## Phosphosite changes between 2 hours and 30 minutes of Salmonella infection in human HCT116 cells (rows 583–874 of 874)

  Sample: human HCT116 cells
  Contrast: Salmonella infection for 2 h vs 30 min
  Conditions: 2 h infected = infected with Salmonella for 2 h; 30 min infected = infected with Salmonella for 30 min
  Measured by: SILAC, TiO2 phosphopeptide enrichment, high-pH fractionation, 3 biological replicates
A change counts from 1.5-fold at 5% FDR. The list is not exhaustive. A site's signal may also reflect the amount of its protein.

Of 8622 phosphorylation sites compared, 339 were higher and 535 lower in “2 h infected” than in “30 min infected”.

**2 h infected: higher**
  TNRC18 S991 and/or S999 [O15417]: 1.6x, 2/2 agree
  TNRC18 S995 [O15417]: 1.6x, 2/2 agree
  ARFGEF1 S1566 [Q9Y6D6]: 1.6x, 3/3 agree
  PHLDA2 S144 [Q53GA4]: 1.6x, 2/2 agree
  CABIN1 S1740 [Q9Y6J0]: 1.6x, 2/2 agree
  SND1 S426 [Q7KZF4]: 1.6x, 3/3 agree
  ARHGEF10 S1283 [O15013]: 1.6x, 2/2 agree
  WWC1 T527 [Q8IX03]: 1.5x, 3/3 agree
  RAB12 S21 [Q6IQ22]: 1.5x, 3/3 agree
  RANBP2 S1835 [P49792]: 1.5x, 3/3 agree
  LMO7 S706 [Q8WWI1]: 1.5x, 3/3 agree
  ARFGEF1 S1569 [Q9Y6D6]: 1.5x, 3/3 agree
  SPECC1 S914 [Q5M775]: 1.5x, 3/3 agree
  JUN/JUND S73 [P05412]: 1.5x, 3/3 agree
  HDGF S239 [P51858]: 1.5x, 3/3 agree
  TBC1D15 S203 [Q8TC07]: 1.5x, 2/2 agree
  LRBA S1498 [P50851]: 1.5x, 3/3 agree
  CDC42BPA S1724 [Q5VT25]: 1.5x, 3/3 agree
  PKP2 S329 [Q99959]: 1.5x, 3/3 agree
  AKAP13 S1559 [Q12802]: 1.5x, 2/2 agree
  MACF1 S7449 [H3BPE1]: 1.5x, 3/3 agree
  SPAG9 S265 [O60271]: 1.5x, 2/2 agree
  SPAG9 S268 [O60271]: 1.5x, 2/2 agree
  EPB41L1 S541 [Q9H4G0]: 1.5x, 3/3 agree
  IRS2 S1176 [Q9Y4H2]: 1.5x, 3/3 agree
  WASF2 S308 [Q9Y6W5]: 1.5x, 3/3 agree
  STK24 T184 [Q9Y6E0]: 1.5x, 3/3 agree
  CTNND1 S920 [O60716]: 1.5x, 3/3 agree
  RAB11FIP1 S528 [Q6WKZ4]: 1.5x, 3/3 agree
  CTNND1 S268 [O60716]: 1.5x, 3/3 agree
  CD44 S706 [P16070]: 1.5x, 3/3 agree
  SORBS3 S348 [O60504]: 1.5x, 3/3 agree
  PHLDB1 S461 [Q86UU1]: 1.5x, 2/2 agree
  VCAN S2116 [P13611]: 1.5x, 3/3 agree
  ESF1 T693 [Q9H501]: 1.5x, 3/3 agree
  BUB1B S670 [O60566]: 1.5x, 3/3 agree
  AHNAK S135 [Q09666]: 1.5x, 3/3 agree
  CANX S564 [P27824]: 1.5x, 3/3 agree
  SRRM2 S1822 [Q9UQ35]: 1.5x, 3/3 agree
  LUC7L2 S18 [Q9Y383]: 1.5x, 3/3 agree
  SON S2013 [P18583]: 1.5x, 3/3 agree
  RAD51AP1 S120 [Q96B01]: 1.5x, 2/2 agree
  ARHGAP23 S623 [Q9P227]: 1.5x, 3/3 agree
  TMEM131 S1551 [Q92545]: 1.5x, 2/2 agree
  ERRFI1 T127 [Q9UJM3]: 1.5x, 3/3 agree
  PHLDA2 S42 [Q53GA4]: 1.5x, 3/3 agree
  PRRC2C S2105 [Q9Y520]: 1.5x, 3/3 agree
  BCL9L S21 [Q86UU0]: 1.5x, 3/3 agree

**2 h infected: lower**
  NOS1AP T264 [O75052]: 1.8x, 2/2 agree
  XRCC1 T257 [P18887]: 1.8x, 2/2 agree
  UCK1 S11 [Q9HA47]: 1.8x, 2/2 agree
  FAM21C T231 [J3KP36]: 1.8x, 3/3 agree
  DOT1L S1349 [Q8TEK3]: 1.8x, 2/2 agree
  MCRS1 T103 [Q96EZ8]: 1.8x, 2/2 agree
  MAP7D1 S442 [Q3KQU3]: 1.8x, 2/2 agree
  SRRM2 S1975 [Q9UQ35]: 1.8x, 3/3 agree
  OTUD4 S893 [Q01804]: 1.8x, 3/3 agree
  CPSF4 S202 [O95639]: 1.8x, 2/2 agree
  TACC3 S558 [Q9Y6A5]: 1.8x, 3/3 agree
  AHNAK S212 [Q09666]: 1.8x, 3/3 agree
  PHF8 S1021 [Q9UPP1]: 1.8x, 3/3 agree
  PTPN12 S449 [Q05209]: 1.8x, 3/3 agree
  ERBIN S932 [Q96RT1]: 1.8x, 3/3 agree
  BCR S1264 [P11274]: 1.8x, 3/3 agree
  CSPP1 S527 [Q1MSJ5]: 1.8x, 2/2 agree
  SIN3A S10 [Q96ST3]: 1.8x, 3/3 agree
  NAV1 S1000 [Q8NEY1]: 1.8x, 3/3 agree
  DBN1 T346 [Q16643]: 1.8x, 3/3 agree
  SCRIB S1378 [Q14160]: 1.8x, 3/3 agree
  FAM171A1 S824 [Q5VUB5]: 1.8x, 2/2 agree
  THRAP3 S253 [Q9Y2W1]: 1.8x, 3/3 agree
  H1-2 S36 [P16403]: 1.8x, 3/3 agree
  FXR2 S504 [P51116]: 1.8x, 2/2 agree
  SYNJ1 S1345 [O43426]: 1.7x, 2/2 agree
  ITPRID2 S273 [P28290]: 1.7x, 3/3 agree
  TRIP10 S335 [Q15642]: 1.7x, 2/2 agree
  MPZL1 S210 [O95297]: 1.7x, 3/3 agree
  TMPO S306 [P42167]: 1.7x, 3/3 agree
  SPAG9 S272 [O60271]: 1.7x, 2/2 agree
  TRIM24 S660 [O15164]: 1.7x, 2/2 agree
  MATR3 S188 [P43243]: 1.7x, 3/3 agree
  VPS26B S302 [Q4G0F5]: 1.7x, 3/3 agree
  NUP133 S44 [Q8WUM0]: 1.7x, 2/2 agree
  PHIP S674 [Q8WWQ0]: 1.7x, 3/3 agree
  BET1 S50 [O15155]: 1.7x, 3/3 agree
  EDC4 S6 [Q6P2E9]: 1.7x, 2/2 agree
  APC S2533 [P25054]: 1.7x, 3/3 agree
  DCK S11 [P27707]: 1.7x, 2/2 agree
  HDAC1 S409 [Q13547]: 1.7x, 3/3 agree
  NTHL1 S14 [P78549]: 1.7x, 3/3 agree
  DYNC1LI1 T513 [Q9Y6G9]: 1.7x, 3/3 agree
  TECPR2 T726 [O15040]: 1.7x, 2/2 agree
  RIPK2 S527 [O43353]: 1.7x, 2/2 agree
  SRSF11 S207 [Q05519]: 1.7x, 3/3 agree
  FLNB S2107 [O75369]: 1.7x, 2/2 agree
  DTL S557 [Q9NZJ0]: 1.7x, 2/2 agree
  MAP4K3 S329 [Q8IVH8]: 1.7x, 3/3 agree
  MST1R S1394 [Q04912]: 1.7x, 3/3 agree
  RPRD2 S1099 [Q5VT52]: 1.7x, 3/3 agree
  UBXN7 S280 [O94888]: 1.7x, 3/3 agree
  TSC2 S1346 [P49815]: 1.7x, 3/3 agree
  SPAG9 S203 [O60271]: 1.7x, 3/3 agree
  ELK1 S324 [P19419]: 1.7x, 3/3 agree
  HDAC1 S406 [Q13547]: 1.7x, 3/3 agree
  NIPBL S301 [Q6KC79]: 1.7x, 3/3 agree
  EPB41L2 S87 [O43491]: 1.7x, 3/3 agree
  ADAR T601 [P55265]: 1.7x, 3/3 agree
  ZMYM4 T217 [Q5VZL5]: 1.7x, 2/2 agree
  PLEK2 S120 [Q9NYT0]: 1.7x, 3/3 agree
  WASL S430 [O00401]: 1.7x, 3/3 agree
  STMN1 S25 [P16949]: 1.7x, 3/3 agree
  MIB1 S416 [Q86YT6]: 1.7x, 3/3 agree
  PTPN21 S820 [Q16825]: 1.7x, 2/2 agree
  ARID4A S147 and/or T151 [P29374]: 1.7x, 3/3 agree
  GPATCH2 S129 [Q9NW75]: 1.7x, 3/3 agree
  TJAP1 S214 [Q5JTD0]: 1.7x, 2/2 agree
  TNRC18 S2771 [O15417]: 1.7x, 2/2 agree
  LMNB1 S408 [P20700]: 1.7x, 3/3 agree
  PTPN23 S1133 [Q9H3S7]: 1.7x, 2/2 agree
  SUGP1 S409 [Q8IWZ8]: 1.7x, 2/2 agree
  EHBP1L1 S191 [Q8N3D4]: 1.7x, 3/3 agree
  NUP107 S37 [P57740]: 1.7x, 3/3 agree
  DCBLD2 S720 [Q96PD2]: 1.7x, 3/3 agree
  RNF31 S383 [Q96EP0]: 1.7x, 3/3 agree
  SH3RF1 S692 [Q7Z6J0]: 1.7x, 3/3 agree
  ITPKB S43 [P27987]: 1.7x, 2/2 agree
  HMGA1 S36 [P17096]: 1.7x, 3/3 agree
  BOD1L1 T658 [Q8NFC6]: 1.7x, 2/2 agree
  LRRC47 S431 [Q8N1G4]: 1.7x, 3/3 agree
  TRAFD1 S470 [O14545]: 1.7x, 3/3 agree
  RBM14 S618 [Q96PK6]: 1.7x, 3/3 agree
  PI4K2A S9 [Q9BTU6]: 1.7x, 2/2 agree
  ARHGAP29 S1019 [Q52LW3]: 1.7x, 3/3 agree
  MISP S400 [Q8IVT2]: 1.7x, 3/3 agree
  TXLNG S105 [Q9NUQ3]: 1.7x, 3/3 agree
  AGAP2 S927 [Q99490]: 1.7x, 3/3 agree
  GRK2 S670 [P25098]: 1.7x, 3/3 agree
  NIBAN1 S641 [Q9BZQ8]: 1.7x, 2/2 agree
  TP53BP1 S395 [Q12888]: 1.7x, 3/3 agree
  ZC3HAV1 S284 [Q7Z2W4]: 1.7x, 3/3 agree
  UCK1 S253 [Q9HA47]: 1.7x, 2/2 agree
  RANBP2/RGPD5 S1955 [P49792]: 1.7x, 2/2 agree
  NTSR1 S403 [P30989]: 1.7x, 3/3 agree
  POLR1A T359 [O95602]: 1.7x, 3/3 agree
  CAST S366 [P20810]: 1.7x, 3/3 agree
  ZNF574 S164 [Q6ZN55]: 1.7x, 3/3 agree
  TPD52L2 S161 [O43399]: 1.7x, 3/3 agree
  MKI67 S2223 [P46013]: 1.7x, 3/3 agree
  BUB1 S596 [O43683]: 1.7x, 3/3 agree
  C2orf49 S193 [Q9BVC5]: 1.7x, 3/3 agree
  MTUS1 S1255 [Q9ULD2]: 1.7x, 3/3 agree
  RAB3GAP1 T663 [Q15042]: 1.7x, 2/2 agree
  TACC3 S39 [Q9Y6A5]: 1.7x, 3/3 agree
  LMNB1 S406 [P20700]: 1.7x, 2/2 agree
  SH3RF1 S532 [Q7Z6J0]: 1.7x, 2/2 agree
  CBX8 S256 [Q9HC52]: 1.7x, 2/2 agree
  VPS26B S304 [Q4G0F5]: 1.7x, 3/3 agree
  OCIAD1 S108 [Q9NX40]: 1.7x, 3/3 agree
  FBXW9 S59 [Q5XUX1]: 1.6x, 3/3 agree
  DOC2A S221 [Q14183]: 1.6x, 2/2 agree
  CABLES1 S287 [Q8TDN4]: 1.6x, 3/3 agree
  ZC3H7B T224 [Q9UGR2]: 1.6x, 3/3 agree
  DNMBP S689 [Q6XZF7]: 1.6x, 2/2 agree
  SAFB2 S513 [Q14151]: 1.6x, 3/3 agree
  FUNDC2 S151 [Q9BWH2]: 1.6x, 2/2 agree
  ZNF318 S527 [Q5VUA4]: 1.6x, 3/3 agree
  PFKFB3 S461 [Q16875]: 1.6x, 3/3 agree
  USP8 S452 [P40818]: 1.6x, 3/3 agree
  KANK2 S540 [Q63ZY3]: 1.6x, 2/2 agree
  EP400P1/EP400 T303 [Q6ZTU2]: 1.6x, 2/2 agree
  CAVIN1 S171 and/or S175 [Q6NZI2]: 1.6x, 2/2 agree
  SLC19A1 S5 [P41440]: 1.6x, 3/3 agree
  EDC4 S3 [Q6P2E9]: 1.6x, 2/2 agree
  TICRR S1334 [Q7Z2Z1]: 1.6x, 2/2 agree
  SPEN S1268 [Q96T58]: 1.6x, 3/3 agree
  GNL1 S68 [P36915]: 1.6x, 3/3 agree
  TMPO S378 [P42167]: 1.6x, 3/3 agree
  DKC1 S21 [O60832]: 1.6x, 3/3 agree
  EIF4ENIF1 S301 [Q9NRA8]: 1.6x, 2/2 agree
  DCAF10 S349 [Q5QP82]: 1.6x, 3/3 agree
  PCNX3 S1909 [Q9H6A9]: 1.6x, 2/2 agree
  SNX17 S421 [Q15036]: 1.6x, 3/3 agree
  AKAP12 S1226 [Q02952]: 1.6x, 2/2 agree
  TRIM33 S1119 [Q9UPN9]: 1.6x, 3/3 agree
  MEPCE S152 [Q7L2J0]: 1.6x, 3/3 agree
  CAMSAP1 S1229 [Q5T5Y3]: 1.6x, 2/2 agree
  NUP214 S1023 [P35658]: 1.6x, 3/3 agree
  DOCK7 S452 [Q96N67]: 1.6x, 3/3 agree
  LSR S646 [Q86X29]: 1.6x, 3/3 agree
  AHCTF1 S1232 [Q8WYP5]: 1.6x, 3/3 agree
  NELFE S115 [P18615]: 1.6x, 3/3 agree
  HEXIM2 S81 [Q96MH2]: 1.6x, 2/2 agree
  TFRC S19 [P02786]: 1.6x, 3/3 agree
  TMX1 S226 [Q9H3N1]: 1.6x, 3/3 agree
  CIPC S211 [Q9C0C6]: 1.6x, 2/2 agree
  SRRM2 S2272 [Q9UQ35]: 1.6x, 3/3 agree
  ITGB4 S1483 [P16144]: 1.6x, 3/3 agree
  NHSL1 S1495 [Q5SYE7]: 1.6x, 3/3 agree
  MAPT S531 [P10636]: 1.6x, 2/2 agree
  RAVER1 T463 [Q8IY67]: 1.6x, 3/3 agree
  WIZ S1155 [O95785]: 1.6x, 2/2 agree
  LRRC8A S217 [Q8IWT6]: 1.6x, 2/2 agree
  RAB3IL1 S168 [Q8TBN0]: 1.6x, 3/3 agree
  ESYT2 S738 [A0FGR8]: 1.6x, 3/3 agree
  NOTCH2 S2081 [Q04721]: 1.6x, 2/2 agree
  RAD23B T155 [P54727]: 1.6x, 3/3 agree
  TBC1D9B S435 [Q66K14]: 1.6x, 2/2 agree
  TBC1D9B S432 [Q66K14]: 1.6x, 2/2 agree
  TCOF1 T533 [Q13428]: 1.6x, 3/3 agree
  ZC2HC1A S292 [Q96GY0]: 1.6x, 2/2 agree
  NUPL2 S372 [C9JYA1]: 1.6x, 2/2 agree
  KIAA1671 S284 [Q9BY89]: 1.6x, 2/2 agree
  BCAS3 S823 [Q9H6U6]: 1.6x, 3/3 agree
  JCAD S755 [Q9P266]: 1.6x, 2/2 agree
  TACC3 T590 [Q9Y6A5]: 1.6x, 2/2 agree
  TBC1D22A S167 [Q8WUA7]: 1.6x, 3/3 agree
  SRSF4/SRSF5/SRSF6 S112 [Q08170]: 1.6x, 3/3 agree
  AKAP11 S18 [Q9UKA4]: 1.6x, 3/3 agree
  ZC3H7B S217 [Q9UGR2]: 1.6x, 3/3 agree
  SSH1 S889 [Q8WYL5]: 1.6x, 3/3 agree
  PLEC S1732 [Q15149]: 1.6x, 2/2 agree
  OCLN S358 [Q16625]: 1.6x, 3/3 agree
  PPP1R9B S205 [Q96SB3]: 1.6x, 3/3 agree
  NOLC1 S456 [Q14978]: 1.6x, 3/3 agree
  NCOA5 S381 [Q9HCD5]: 1.6x, 2/2 agree
  CAVIN1 S167 [Q6NZI2]: 1.6x, 3/3 agree
  MORC2 S696 [Q9Y6X9]: 1.6x, 3/3 agree
  HUWE1 S3752 [Q7Z6Z7]: 1.6x, 3/3 agree
  PPP6R2 S289 [O75170]: 1.6x, 3/3 agree
  SETX S1366 [Q7Z333]: 1.6x, 2/2 agree
  MMACHC S245 [Q9Y4U1]: 1.6x, 2/2 agree
  TNKS1BP1 S983 [Q9C0C2]: 1.6x, 3/3 agree
  NUP50 S221 [Q9UKX7]: 1.6x, 3/3 agree
  HSPB1 S82 [P04792]: 1.6x, 3/3 agree
  PNN S692 [Q9H307]: 1.6x, 3/3 agree
  PNN S690 [Q9H307]: 1.6x, 3/3 agree
  MAVS S222 [Q7Z434]: 1.6x, 3/3 agree
  MBP S36 [P02686]: 1.6x, 3/3 agree
  CEP170 S881 [Q5SW79]: 1.6x, 3/3 agree
  LMNB1 T20 [P20700]: 1.6x, 3/3 agree
  HNRNPA2B1 S259 [P22626]: 1.6x, 3/3 agree
  PAK2 S192 [Q13177]: 1.6x, 2/2 agree
  PLCH1 S970 [Q4KWH8]: 1.6x, 3/3 agree
  MAP4 T585 [P27816]: 1.6x, 2/2 agree
  CLK1 S140 [P49759]: 1.6x, 2/2 agree
  LAD1 S123 [O00515]: 1.5x, 3/3 agree
  TRUB1 S11 [Q8WWH5]: 1.5x, 3/3 agree
  THRAP3 S575 [Q9Y2W1]: 1.5x, 3/3 agree
  RPL34 S12 [P49207]: 1.5x, 3/3 agree
  SNX2 S117 [O60749]: 1.5x, 3/3 agree
  PATL1 T178 [Q86TB9]: 1.5x, 3/3 agree
  UTP14A S437 [Q9BVJ6]: 1.5x, 2/2 agree
  KLC2 S445 [Q9H0B6]: 1.5x, 3/3 agree
  TNKS1BP1 S1554 [Q9C0C2]: 1.5x, 3/3 agree
  KMT2A S2196 [Q03164]: 1.5x, 3/3 agree
  IQSEC1 S89 [Q6DN90]: 1.5x, 3/3 agree
  NIBAN1 S646 [Q9BZQ8]: 1.5x, 3/3 agree
  MTDH S494 [Q86UE4]: 1.5x, 3/3 agree
  LUZP1 S905 [Q86V48]: 1.5x, 2/2 agree
  MICAL3 S899 [Q7RTP6]: 1.5x, 3/3 agree
  TSC2 S1155 [P49815]: 1.5x, 3/3 agree
  TPX2 T369 [Q9ULW0]: 1.5x, 3/3 agree
  PAK2 T195 [Q13177]: 1.5x, 3/3 agree
  SETX S642 [Q7Z333]: 1.5x, 3/3 agree
  RRP1B S706 [Q14684]: 1.5x, 3/3 agree
  BAZ2A S1397 [Q9UIF9]: 1.5x, 3/3 agree
  NCKIPSD S122 [Q9NZQ3]: 1.5x, 3/3 agree
  LIMK1 S298 [P53667]: 1.5x, 3/3 agree
  ZNF397 S236 [Q8NF99]: 1.5x, 3/3 agree
  LIMD1 S316 [Q9UGP4]: 1.5x, 3/3 agree
  AHNAK S210 [Q09666]: 1.5x, 3/3 agree
  PPHLN1 S110 [Q8NEY8]: 1.5x, 3/3 agree
  NAV1 T453 [Q8NEY1]: 1.5x, 3/3 agree
  PRKRA S18 [O75569]: 1.5x, 3/3 agree
  MAPKBP1 S1314 [O60336]: 1.5x, 3/3 agree
  INPP5F S907 [Q9Y2H2]: 1.5x, 3/3 agree
  NTHL1 S12 [P78549]: 1.5x, 3/3 agree
  ZMYND8 S406 [Q9ULU4]: 1.5x, 3/3 agree
  PHF2 S655 [O75151]: 1.5x, 3/3 agree
  ZNF280C S80 [Q8ND82]: 1.5x, 3/3 agree
  TAF12 T43 [Q16514]: 1.5x, 3/3 agree
  INCENP S306 [Q9NQS7]: 1.5x, 3/3 agree
  LARP1 T782 [Q6PKG0]: 1.5x, 3/3 agree
  LMNB1 S404 [P20700]: 1.5x, 3/3 agree
  ZFC3H1 S352 [O60293]: 1.5x, 3/3 agree
  SH2D4A S315 [Q9H788]: 1.5x, 3/3 agree
  GTSE1 S187 [Q9NYZ3]: 1.5x, 3/3 agree
  CRTC2 S624 [Q53ET0]: 1.5x, 3/3 agree
  NTSR1 S404 [P30989]: 1.5x, 3/3 agree
  STX7 S126 [O15400]: 1.5x, 3/3 agree
  PLEKHG6 S645 [Q3KR16]: 1.5x, 3/3 agree
  AGAP2 S808 [Q99490]: 1.5x, 3/3 agree